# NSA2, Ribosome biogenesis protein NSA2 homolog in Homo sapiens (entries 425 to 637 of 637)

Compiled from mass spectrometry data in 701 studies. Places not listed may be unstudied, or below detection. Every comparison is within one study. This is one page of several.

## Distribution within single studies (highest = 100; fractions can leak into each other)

induced pluripotent stem cells 100, embryoid bodies 87, foreskin fibroblasts 51
REH cells cell surface 100, RS4;11 cells cell surface 94, SUP-B15 cells cell surface 74, EBV B lymphoblastoid cells cell surface 56, down to BEL-1 cells cell surface 54
SD-1 cells 100, Kasumi-1 cells 86, SIG-M5 cells 86, OCI-AML3 cells 84, down to THP-1 cells 29
G-361 cells 100, A375 cells 86, SK-MEL-3 cells 70, SH-4 cells 61, down to RPMI-7951 cells 43
KYSE-270 cells 100, SU.86.86 cells 61, TT cells 55, COR-L24 cells 27
HCT116 cells 100, HEK293T cells 67, RPE1 cells 47, U2OS cells 47
HLE cells 100, HuH-1 cells 94, HLF cells 91, HepG2 cells 79, down to SNU-387 cells 37
SK-MEL-2 cells 100, SK-MEL-147 cells 100, BLM cells 97, Jurkat cells 73, down to K562 cells 47
HPAC cells 100, Panc 10.05 cells 83, MIA PaCa-2 cells 75, AsPC-1 cells 72, down to PANC-1 cells 54
A549 cells 100, K562 cells 70, LNCaP cells 58, RKO cells 52, down to Jurkat cells 7
HLE cells 100, HuH-1 cells 94, HLF cells 90, PH5CM-LTb1 cells 81, down to SNU-387 cells 37
GIN28 cells 100, GIN8 cells 70, astrocytes 53, GIN31 cells 27
ES-2 cells 100, CaOV3 cells 67, IGROV1 cells 65, NIH:OVCAR-3 cells 60, down to KURAMOCHI cells 35
fractions of neural stem cells: nucleus 100, whole 47, cytosol 34
K562 cells 100, MOLM-16 cells 54, NOMO-1 cells 48
fractions of HEK293T cells: microsomes 100, REEP5-positive ER membrane vesicles 38, whole 30
fractions of HEK293T cells: SEC61b-positive ER membrane vesicles 100, microsomes 85, whole 34

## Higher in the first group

BRAF-inhibitor-resistant human A375R melanoma cells selected with PLX4032 | CR-1-31-B (10 nM, 36 h) vs DMSO | 1.8× (n=4)
human A549-ACE2 cells | tubercidin vs DMSO, SARS-CoV-2 infected | 1.6× (n=4)
primary B cells isolated from human peripheral blood and cultured | EBV infection (2 days) vs uninfected | 2.4× (n=3)
primary B cells isolated from human peripheral blood and cultured | EBV infection (4 days) vs uninfected | 2.1× (n=3)
primary B cells isolated from human peripheral blood and cultured | EBV infection (7 days) vs uninfected | 2.1× (n=3)
primary B cells isolated from human peripheral blood and cultured | EBV infection (14 days) vs uninfected | 2× (n=3)
primary B cells isolated from human peripheral blood and cultured | EBV infection (28 days) vs uninfected | 1.8× (n=3)
primary normal human bronchial epithelial cells (NHBE) grown in culture | DZNep vs vehicle, SARS-CoV infected | 2.2× (n=6)
human Calu-3 lung adenocarcinoma cells | alpha variant SARS-CoV-2 (7 days) vs not infected | 1.4× (n=3)
adipocytes differentiated in culture from stromal vascular fraction cells of human subcutaneous adipose tissue | rosiglitazone vs solvent control | 1.8× (n=7)
human HCT116 colorectal carcinoma cells | auranofin vs untreated control | 1.5× (n=3)
human HEK293T cells | cPDS vs untreated | 1.6× (n=5)
human HEK293T cells | MG132 vs DMSO in complete medium | 1.5× (n=4)
human HEK293T cells | MLN4924 vs DMSO in complete medium | 1.7× (n=4)
human HEK293T cells | MG132 vs DMSO in cysteine-free medium | 2.4× (n=4)
human HEK293T cells | MLN4924 vs DMSO in cysteine-free medium | 1.7× (n=4)
human HFF-1 foreskin fibroblasts | HCMV infection (72 h) vs mock, in wild-type cells | 1.5× (n=4)
human HFFF-TERT fibroblasts | MG132 (from 2 h after infection) vs no MG132, in vaccinia virus infection at 12 h | 1.4× (n=3)
human HMC3 microglial cells | narciclasine (24 h) vs DMSO | 1.8× (n=3)
human HT-29 colorectal adenocarcinoma cells | 25 µM mitragynine (24 h) vs DMSO vehicle | 1.9× (n=5)
human HT-29 colorectal adenocarcinoma cells | 50 µM mitragynine (24 h) vs DMSO vehicle | 3.4× (n=5)
human Huh7 hepatoma cells | MERS-CoV infection (24 h) vs mock | 1.6× (n=3)
human induced pluripotent stem cells 201B7 vs human dermal fibroblasts HDF1388 in culture | iPSC 201B7 vs parental dermal fibroblasts | 2.1× (n=3)
human induced pluripotent stem cells differentiated into keratinocytes in culture | passage 0 vs day 17 of differentiation | 2.3× (n=5)
human NGN3-inducible iPSC-derived neurons (NGN3m line) differentiated in culture | day 5 vs day 3 of doxycycline-induced NGN3 differentiation | 2.6× (n=3)
human Jurkat T cells | activation for 6 h vs unstimulated | 1.7× (n=3)
human K562 leukemia cells | CDS2 knockout vs control sgRNA | 1.6× (n=4)
immune cell-depleted cell pellets (tumor, hepatocyte and stromal cells) from liver tissue of patients with hepatocellular carcinoma | hepatocellular carcinoma tumor vs adjacent non-tumorous liver | 2.8× (n=29)
lung tissue of non-small cell lung cancer patients | lung tumor vs normal tumor-adjacent tissue | 1.8× (n=25)
IL-2 expanded human MAIT cells isolated from blood and cultured | stimulation (anti-CD3/CD28, IL-12, IL-18, 18 h) vs IL-2 only | 2.3× (n=4)
human MIA PaCa-2 pancreatic cancer cells | JPH203 vs untreated | 1.5× (n=3)
human OMM2.5 uveal melanoma cells expressing Cas9 with a doxycycline-inducible CDS2 sgRNA | doxycycline-induced CDS2 knockout vs DMSO vehicle | 1.3× (n=3)
human induced pluripotent stem cell-derived retinal pigment epithelium monolayers | 12 h after enzymatic dissociation vs undissociated monolayer | 1.6× (n=3)
human induced pluripotent stem cell-derived retinal pigment epithelium monolayers | 48 h after enzymatic dissociation vs undissociated monolayer | 1.3× (n=3)
human SW620 colorectal adenocarcinoma cells vs human SW480 colorectal adenocarcinoma cells | SW620 vs SW480 cells | 1.3× (n=3)
human UM-Chor1 chordoma cells expressing Cas9 | TBXT-inhibiting DARPin D4 vs control DARPin E3_5, both with non-targeting sgRNA | 1.8× (n=3)
human UM-Chor1 chordoma cells expressing Cas9 | TBXT-inhibiting DARPin D4 vs control DARPin E3_5, both with IGFBP3 knockout | 1.6× (n=3)
human WERI-RB1 retinoblastoma cells | etoposide-resistant WERI-ETOR vs parental WERI-RB1 | 1.7× (n=5)

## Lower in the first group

human 22Rv1 prostate cancer cells | 5 nM SIM1-Me (4 h) vs DMSO | 1.6× (n=5)
human 22Rv1 prostate cancer cells vs human RWPE-1 benign prostate epithelial cells | 22Rv1 prostate cancer cells vs benign RWPE-1 cells, both in MEM | 1.8× (n=3)
human A375 melanoma cells | A922500 (DGAT1 inhibitor, 72 h) vs untreated | 2.3× (n=3)
human A375 melanoma cells | vemurafenib (24 h) vs untreated | 1.5× (n=3)
human A549 lung adenocarcinoma cells | 2J2V (10 nM, 4 h) vs DMSO | 1.7× (n=3)
human A549 lung carcinoma cells | PRDX6 knockdown vs control siRNA | 3.4× (n=3)
human A549 lung carcinoma cells | 4 Gy ionizing radiation vs unirradiated, both control siRNA | 2.3× (n=3)
human ASC/TERT1 adipose-derived mesenchymal stem cells carrying a control shRNA vector | osteogenic induction for 14 days vs growth medium (day 0), control shRNA cells | 1.7× (n=3)
chromatin fraction of human BLaER1 cells | 24 h after induction vs uninduced, both DMSO vehicle | 3× (n=3)
human Calu-3 cells | SARS-CoV-2 infection (24 h) vs mock | 1.6× (n=3)
human cerebral organoids derived from stem cells | day 25 vs day 0 of differentiation | 1.5× (n=4)
human cerebral organoids derived from stem cells | day 43 vs day 0 of differentiation | 1.8× (n=4)
human cerebral organoids derived from stem cells | day 70 vs day 0 of differentiation | 2.3× (n=4)
human cerebral organoids derived from stem cells | day 120 vs day 0 of differentiation | 2.1× (n=4)
cultured human cells | STM METTL3 inhibitor vs DMSO | 1.5× (n=4)
human neural stem cells differentiated in culture for 14 days vs human neural stem cells in culture | 14 days of differentiation (PBS) vs undifferentiated | 1.9× (n=3)
embryoid bodies differentiated from human H9 embryonic stem cells vs human H9 embryonic stem cells | embryoid body differentiation vs undifferentiated stem cells | 1.5× (n=3)
embryoid bodies differentiated from human HS980 embryonic stem cells vs human HS980 embryonic stem cells | embryoid body differentiation vs undifferentiated stem cells | 1.6× (n=3)
human gingival fibroblasts cultured in vitro | HSV-1 infection 36 h vs 0 h | 1.8× (n=3)
human gingival fibroblasts cultured in vitro | HSV-1 infection 48 h vs 0 h | 1.7× (n=3)
human HCC827 lung adenocarcinoma cells | gefitinib-resistant HCC827/GR vs parental HCC827 | 1.6× (n=3)
human HCCLM3 hepatocellular carcinoma cells | TGFB1 (10 ng/mL, 48 h) vs untreated | 1.6× (n=3)
human HEK-293 cells with a doxycycline-inducible GFP-TDP-43 wild type transgene | doxycycline induction of GFP-TDP-43 wild type vs uninduced | 1.5× (n=4)
human HEK293 cells | BI03058451 (1 µM, 24 h) vs DMSO | 1.3× (n=3)
human HEK293 cells | COX6B1 knockout vs wild type | 1.6× (n=3)
human HEK293T cells | chronic heat stress 39 °C for 4 days vs 37 °C, wild type | 1.8× (n=3)
human HEK293T cells | chronic heat stress 39 °C for 4 days vs 37 °C, Hsp90α knockout | 1.9× (n=3)
human HEK293T cells | chronic heat stress 39 °C for 1 day vs 37 °C, Hsp90β knockout | 1.7× (n=3)
human HEK293T cells | chronic heat stress 39 °C for 4 days vs 37 °C, Hsp90β knockout | 2.2× (n=3)
CD34-positive hematopoietic stem cells from mobilized peripheral blood of healthy donors, expanded in vitro | 14 days on 2D polystyrene vs day 0 | 2.4× (n=4)
CD34-positive hematopoietic stem cells from mobilized peripheral blood of healthy donors, expanded in vitro | 14 days on 3D PDMS scaffolds vs day 0 | 2.3× (n=4)
human HFFF-TERT telomerase-immortalised foreskin fibroblasts | MVA infection (8 h) vs mock-infected | 1.6× (n=2)
human HFFF-TERT telomerase-immortalised foreskin fibroblasts | MVA infection (12 h) vs mock-infected | 2.4× (n=2)
human HFFF-TERT telomerase-immortalised foreskin fibroblasts | MVA infection (18 h) vs mock-infected | 2.8× (n=2)
human HT-1080 fibrosarcoma cells | miR-940 overexpression vs control pre-miR transfection | 2× (n=4)
human Huh7 hepatoma cells | SARS-CoV infection (48 h) vs mock | 1.4× (n=3)
human imBMEP-A immortalized bone marrow erythroid progenitor cells | day 7 vs day 0 of differentiation | 16× (n=8)
human hiPSC-derived Ngn2-induced neurons vs human hiPSCs | Ngn2-induced neurons (18 days) vs hiPSCs | 4.1× (n=2)
H9 human embryonic stem cells differentiating into induced neurons by NGN2 induction | day 2 vs day 0 of neuronal differentiation | 2.1× (n=2)
H9 human embryonic stem cells differentiating into induced neurons by NGN2 induction | day 4 vs day 0 of neuronal differentiation | 2.2× (n=2)
H9 human embryonic stem cells differentiating into induced neurons by NGN2 induction | day 6 vs day 0 of neuronal differentiation | 2.3× (n=2)
H9 human embryonic stem cells differentiating into induced neurons by NGN2 induction | day 8 vs day 0 of neuronal differentiation | 2.5× (n=2); this study has 2 more such comparisons
human iPSC-derived cells carrying doxycycline-inducible NGN2, cultured feeder-free | day 7 of neuronal induction vs undifferentiated iPSCs | 3× (n=3)
human iPSC-derived cells carrying doxycycline-inducible NGN2, cultured feeder-free | day 14 of neuronal induction vs undifferentiated iPSCs | 3× (n=3)
human iPSC-derived endothelial cells vs human induced pluripotent stem cells | iPSC-derived endothelial cells (day 21) vs undifferentiated iPSCs | 2.8× (n=3)
human induced pluripotent stem cells differentiated into keratinocytes in culture | day 17 of differentiation vs day 0 | 4.2× (n=5)
human KOLF2.1J iPSCs differentiated into neurons in culture | day 7 of neuronal differentiation vs undifferentiated iPSCs | 1.6× (n=5)
human KOLF2.1J iPSCs differentiated into neurons in culture | day 10 of neuronal differentiation vs undifferentiated iPSCs | 2.3× (n=5)
human KOLF2.1J iPSCs differentiated into neurons in culture | day 14 of neuronal differentiation vs undifferentiated iPSCs | 3× (n=5)
human KOLF2.1J iPSCs differentiated into neurons in culture | day 21 of neuronal differentiation vs undifferentiated iPSCs | 3.6× (n=5)
human KOLF2.1J iPSCs differentiated into neurons in culture | day 28 of neuronal differentiation vs undifferentiated iPSCs | 3.9× (n=5)
human NGN3-inducible iPSC-derived neurons (NGN3m line) differentiated in culture | day 3 vs day 0 of doxycycline-induced NGN3 differentiation | 2.2× (n=3)
human iPSC-derived (KOLF2.1J) neurons differentiated for 21 days | HSV-1 (MOI 0.1, 5 days) vs mock infection | 1.5× (n=3)
human Ff-I01 iPSCs differentiated into hepatocyte-like cells in 2D culture | day 13 of differentiation vs day 0 iPSCs | 1.3× (n=3)
human Ff-I01 iPSCs differentiated into hepatocyte-like cells in 2D culture | day 21 of differentiation vs day 0 iPSCs | 1.6× (n=3)
human LNCaP cells grown in charcoal-stripped serum medium | 10 nM R1881 vs ethanol vehicle | 1.5× (n=3)
human LUHMES cells differentiated towards neurons in culture | day 15 of differentiation vs day 0, wild type | 6.6× (n=3)
human MCF10A cells | TGF-β1 (10 days) vs untreated | 1.3× (n=2)
human MCF7 breast cancer cells | STARD7 shRNA knockdown vs control shRNA | 1.9× (n=3)
human MDA-MB-231 triple-negative breast cancer cells | cisplatin-resistant vs cisplatin-sensitive | 1.6× (n=3)
human MDA-MB-231 triple-negative breast cancer cells | cisplatin-resistant vs cisplatin-sensitive | 2.1× (n=3)
human MDA-MB-231 breast cancer cells | CD44 siRNA knockdown vs control | 1.4× (n=3)
human MDA-MB-231 breast cancer cells | palbociclib (7 days) vs DMSO, in serum-containing medium | 1.9× (n=2)
human MDA-MB-231 breast cancer cells | palbociclib (7 days) vs DMSO, serum-free medium for the last 24 h | 1.6× (n=3)
human MDA-MB-231 breast cancer cells | actinomycin D (18 h) vs untreated | quantified only in untreated (n=5)
human MIA PaCa-2 pancreatic cancer cells | JPH203 plus MK-2206 vs JPH203 alone | 1.3× (n=3)
human MV4-11 leukemia cells | PROTAC 43 (100 nM, 5 h) vs DMSO | 1.8× (n=4)
human MV4-11 leukemia cells | PROTAC 5a1 plus PROTAC 43 pretreatment vs DMSO pretreatment, both followed by a1dj (10 nM, 2 h) | 1.7× (n=4)
human NCI-H510 small cell lung cancer cells with doxycycline-inducible ONECUT2 | ONECUT2 induction with doxycycline vs uninduced | 2.1× (n=4)
human neuroblastoma cells | CREB knockdown vs control | 2.1× (n=3)
human OV231 ovarian cancer cells | wheldone (1 µM, 24 h) vs DMSO | 1.8× (n=3)
human PaTu-8902 pancreatic cancer cells | 500 nM brequinar (24 h) vs DMSO | 1.8× (n=3)
human PaTu-8902 pancreatic cancer cells | 5 uM brequinar (24 h) vs DMSO | 4.1× (n=3)
human PaTu-8902 pancreatic cancer cells | 500 nM brequinar (7 days) vs DMSO | 3.8× (n=3)
human PaTu-8902 pancreatic cancer cells | 5 uM brequinar (7 days) vs DMSO | 11× (n=3)
human PaTu-8988T pancreatic cancer cells | 500 nM brequinar (24 h) vs DMSO | 1.6× (n=3)
human PaTu-8988T pancreatic cancer cells | 5 uM brequinar (24 h) vs DMSO | 5.1× (n=3)
human PC3 prostate cancer cells vs human RWPE-1 benign prostate epithelial cells | PC3 prostate cancer cells vs benign RWPE-1 cells, both in MEM | 1.6× (n=3)
primary human hepatocytes in culture | diclofenac (6 h) vs untreated | 1.8× (n=3)
primary proximal tubular epithelial cells cultured from human kidney | hypoxia (1% O2, 24 h) vs normoxia (20% O2, 24 h) | 1.3× (n=3)
human RD embryonal rhabdomyosarcoma cells | STAU1 knockdown vs control | 2.2× (n=3)
human ReNcell neural stem cells differentiated into neurons | day 3 vs day 0 of neuronal induction, 2D culture | 1.7× (n=2)
human ReNcell neural stem cells differentiated into neurons | day 8 vs day 0 of neuronal induction, 2D culture | 1.8× (n=2)
human ReNcell neural stem cells differentiated into neurons | day 18 vs day 0 of neuronal induction, 2D culture | 1.5× (n=2)
human ReNcell neural stem cells differentiated into neurons | day 3 vs day 0 of neuronal induction, 3D culture | 1.7× (n=2); this study has 2 more such comparisons
human SH-SY5Y neuroblastoma cells | retinoic acid in 10% FBS for 6 days vs undifferentiated | 1.9× (n=3)
human SH-SY5Y neuroblastoma cells | retinoic acid then retinoic acid plus TPA in 10% FBS for 6 days vs undifferentiated | 1.6× (n=3)
human SH-SY5Y neuroblastoma cells | retinoic acid in 3% FBS for 6 days vs undifferentiated | 1.8× (n=3)
human SH-SY5Y neuroblastoma cells | retinoic acid then retinoic acid plus TPA in 3% FBS for 6 days vs undifferentiated | 2.4× (n=3)
human pluripotent stem cells differentiating into cerebral organoids | 8 days vs 0 min of differentiation | 1.3× (n=4)
human SW1222 colorectal cancer cells | hypoxia vs normoxia, both at pH 7.4 | 2.1× (n=3)
human SW1222 colorectal cancer cells | hypoxia vs normoxia, both at pH 6.4 | 2.3× (n=3)
human SW1222 colorectal cancer cells | acidic pH 6.4 vs pH 7.4, both in hypoxia | 1.8× (n=3)
human THP-1 cells | Semliki Forest virus infection vs mock | 1.5× (n=4)
PMA-differentiated human THP-1 macrophages | MVA infection (4 h) vs mock-infected (4 h) | 1.4× (n=2)
PMA-differentiated human THP-1 macrophages | MVA infection (12 h) vs mock-infected (12 h) | 1.5× (n=2)
PMA-differentiated human THP-1 macrophages | MVA infection with cytosine arabinoside (12 h) vs mock-infected (12 h) | 1.5× (n=2)
PMA-differentiated human THP-1 macrophages | heat-inactivated MVA (12 h) vs mock-infected (12 h) | 1.4× (n=2)
XRNAX interphase extracts from KSHV-infected human TREx-BCBL1-RTA cells | lytic reactivation vs latent, both UV-crosslinked | 2.7× (n=2)
human U1 promonocytic cells latently infected with HIV-1 | DON vs untreated | 1.8× (n=3)
human U1 promonocytic cells latently infected with HIV-1 | DON plus prostratin vs untreated | 1.9× (n=3)
human U937 promonocytic cells | DON vs untreated | 2.3× (n=3)
human U937 promonocytic cells | DON plus prostratin vs untreated | 2.6× (n=3)
human WI-38 fibroblast cells | aging vs control | 1.7×

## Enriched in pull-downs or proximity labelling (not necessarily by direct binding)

anti-HA pull-downs from human A549 cells expressing HA-tagged viral proteins | HA-SARS-CoV-2 N pull-down vs control pull-down | 3.1× (n=4)
co-immunoprecipitations from human A549-ACE2 cells | anti-SND1 pull-down vs IgG, uninfected cells | 3.1× (n=2)
co-immunoprecipitations from human A549-ACE2 cells | anti-SND1 pull-down vs IgG, SARS-CoV-2 infected cells | 2.1× (n=2)
streptavidin pull-downs from human cultured cells expressing BirA*-Flag fusions | PHB2-BirA*-Flag pull-down vs BirA*-Flag alone | 3.6× (n=3)
engineered vascular tissues (fibrin-based 3D hydrogels) from primary human aortic smooth muscle cells, deglycosylated | guanidine-extracted ECM-enriched fraction vs tissue lysis buffer soluble fraction | 25× (n=7)
streptavidin pull-downs of BioID-labelled proteins from human Flp-In T-REx 293 cells | RPAP3 BioID vs EGFP BioID, with FBS | 2.3× (n=3)
streptavidin pull-downs of BioID-labelled proteins from human Flp-In T-REx 293 cells | UXT BioID vs EGFP BioID, with FBS | 2.4× (n=3)
streptavidin pull-downs of BioID-labelled proteins from human Flp-In T-REx 293 cells | UXT BioID vs EGFP BioID, starvation | 2.1× (n=3)
streptavidin BioID pull-downs from human HEK293 T-REx Flp-In cells | BirA*-METTL3 (N-terminal) pull-down vs NLS-BirA* | 2× (n=4)
tagged-bait pull-downs from human Flp-In T-REx 293 cells | ADAR1 p110 wild-type bait vs GFP control bait, no interferon | 59× (n=3)
tagged-bait pull-downs from human Flp-In T-REx 293 cells | ADAR1 p150 wild-type bait vs GFP control bait, no interferon | 26× (n=2)
tagged-bait pull-downs from human Flp-In T-REx 293 cells | ADAR1 p110 wild-type bait vs GFP control bait, interferon treated | 22× (n=3)
tagged-bait pull-downs from human Flp-In T-REx 293 cells | ADAR1 p150 wild-type bait vs GFP control bait, interferon treated | 9.3× (n=3)
BioID proximity-labeling pull-downs from human Flp-In T-REx 293 cells | BirA-ADAR1 p110 EAA mutant vs BirA-GFP, untreated | quantified only in p110 EAA untreated (n=3)
UV-crosslinked human HCT116 cells, RNA-crosslinked proteins released by targeted RNase H digestion | RNase H digestion of full-length 45S rRNA vs no RNase H | 3.2× (n=4)
anti-IGF2BP3 or control IgG immunoprecipitates from human HCT116 cells | anti-IGF2BP3 pull-down with RNase wash vs control IgG, DMSO vehicle | quantified only in IGF2BP3 DMSO RNase (n=3)
anti-GFP pull-downs from human HCT116 cells | UTP4-GFP pull-down vs control | 2.6× (n=3)
GFP-trap pull-downs from human HCT116 cells | GTPBP4-GFP pull-down vs untagged control | 2.1× (n=3)
streptavidin pull-downs from human HCT116 cells | RPN11-biotin pull-down vs untagged wild-type control, not crosslinked | quantified only in RPN11 bait (n=2)
BirA*-FLAG bait BioID streptavidin pull-downs from human Flp-In T-REx 293 cells | Kir2.1 wild-type BioID vs transmembrane control BioID | 5.2× (n=3)
StrepTactin pull-downs from human HEK293 Flp-In T-REx cells | wild-type FUBI-eS30-StHA pull-down vs HASt-GFP pull-down | quantified only in FUBI-eS30 WT (n=3)
streptavidin pull-downs of biotinylated proteins from human HEK293 Flp-In T-REx cells expressing Myc-UltraID constructs | full-length RNPS1-UltraID vs NLS-UltraID control | 2.2× (n=4)
streptavidin pull-downs of biotinylated proteins from human HEK293 cells expressing split-TurboID constructs | RAB5C-SAMM50 split-TurboID vs SAMM50 C-terminal half alone, steady state | quantified only in RAB5C-SAMM50 split (n=3)
Strep affinity purifications from human HEK293 Flp-In T-REx cells lysed under denaturing conditions | Strep-ALR pull-down vs control pull-down | 2.3× (n=4)
pull-downs with recombinant AMP-Rlig1 from lysates of human HEK293 Rlig1-knockout cells vs pull-downs with beads alone from lysates of human HEK293 Rlig1-knockout cells | AMP-Rlig1 pull-down vs bead control, unstressed cells | quantified only in AMP-Rlig1 (n=3)
pull-downs with recombinant K57A-Rlig1 from lysates of human HEK293 Rlig1-knockout cells vs pull-downs with beads alone from lysates of human HEK293 Rlig1-knockout cells | K57A-Rlig1 pull-down vs bead control, unstressed cells | quantified only in K57A-Rlig1 (n=3)
streptavidin pull-downs of biotinylated proteins from human HEK293 Flp-In cells expressing TurboID-RNF10 vs streptavidin pull-downs of biotinylated proteins from human HEK293 Flp-In cells expressing TurboID-eGFP | TurboID-RNF10 (24 h) pull-down vs TurboID-eGFP (6 h induction) pull-down | 2× (n=3)
human 293T cells | organic solvent extraction followed by Ti4+-IMAC capture vs total cell lysate | 30× (n=3)
streptavidin pull-downs of biotinylated proteins from human HEK293T cells expressing BioID-Myc constructs | BioID-Myc-EYA4 pull-down vs BioID-Myc alone | 2.8× (n=4)
anti-myc pull-downs from human HEK293T cells | EMC1-myc (Bpa variants) pull-down vs empty vector control | 3.2× (n=4)
streptavidin BioID pull-downs from human LX-2 hepatic stellate cells | BirA-YAP pull-down vs BirA empty | 2.9× (n=3)
streptavidin BioID pull-downs from human LX-2 hepatic stellate cells | BirA-TAZ pull-down vs BirA empty | 2.7× (n=3)
His6-tagged bait pull-downs on m-IMAC columns from human MCF-7 cell lysate | His6-Max pull-down vs His6-GFP control pull-down | 3.8× (n=3, technical repeats)
pull-downs from Krukenberg carcinoma tumor tissue (ovary) of a patient, second affinity capture set with RNasin | anti-ORF1p pull-down vs mouse IgG pull-down | 8.2× (n=3)
StcE E447D mucin pull-downs from human SK-BR-3 breast cancer cell lysate vs human SK-BR-3 breast cancer cell lysate | StcE E447D pull-down vs unenriched lysate | 10× (n=3)
anti-FLAG pull-downs from human SW620 colon cancer cells | Flag-Tet2CD pull-down vs empty vector pull-down | 2.2× (n=3, technical repeats)
nucleic acid affinity pull-downs from lysates of human THP-1 cells | 5' cap ssRNA vs 5' hydroxyl ssRNA | 2.3× (n=3)

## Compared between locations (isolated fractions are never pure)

Homo sapiens CD4+ T cells | nucleus vs cytosol, resting cells | 8.9× higher (n=3)
Homo sapiens cultured cells | nucleus vs cytoplasm in mock-infected cells | 110× higher (n=4)
Homo sapiens | fibroblasts vs iPSCs | 1.8× lower (n=3)
Homo sapiens | foreskin fibroblasts vs HS980 embryonic stem cells | 1.4× lower (n=3)
Homo sapiens foreskin fibroblasts | nuclear vs cytoplasmic fraction, mock-infected | quantified only in Nucleus mock (n=3)
Homo sapiens HEK293F cells | nuclear fraction vs cytoplasmic fraction | quantified only in nucleus input (n=4)
human HEK293T cells expressing cleavable epitope-tagged REEP5 | microsomes vs cell lysate | 3× higher (n=3)
human HEK293T cells expressing cleavable epitope-tagged SEC61b | microsomes vs cell lysate | 2.5× higher (n=3)
Homo sapiens | hepatic stellate cells vs hepatocytes | 4.8× higher (n=3)
Homo sapiens | HT-29 cells vs iPSCs | 1.3× lower (n=3)
Homo sapiens | KURAMOCHI vs NIHOVCAR3 cells | 1.7× lower (n=6)
Homo sapiens | KURAMOCHI vs CAOV3 cells | 1.9× lower (n=6)
Homo sapiens | liver sinusoidal endothelial cells vs hepatocytes | 5.6× higher (n=3)
human neural stem cells | nucleus vs whole cell input | 2× higher (n=4)
human neural stem cells | nucleus vs cytosol | 2.9× higher (n=4)
Homo sapiens | hSYN1::dTomato+ neurons vs SOX2::EGFP+ progenitors at day 40 | 1.5× lower (n=3)
Homo sapiens | hSYN1::dTomato+ neurons vs SOX2::EGFP+ progenitors at day 60 | 1.4× lower (n=3)